**COX4I1 – Cytochrome c oxidase subunit 4 isoform 1, mitochondrial in Oryctolagus cuniculus [G1SG11]**

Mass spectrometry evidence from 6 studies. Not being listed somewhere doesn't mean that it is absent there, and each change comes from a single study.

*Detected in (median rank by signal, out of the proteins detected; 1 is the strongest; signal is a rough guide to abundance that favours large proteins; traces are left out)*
- heart left ventricle	no. 83 of 4300 (1 study)
- liver	no. 490 of 800 (3 studies, 470 to 720)
- adipose-derived mesenchymal stem cells	no. 1000 of 1800 (1 study)

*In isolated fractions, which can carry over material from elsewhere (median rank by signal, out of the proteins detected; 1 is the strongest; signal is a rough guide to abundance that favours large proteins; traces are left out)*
- sperm, membranes	no. 97 of 680 (1 study)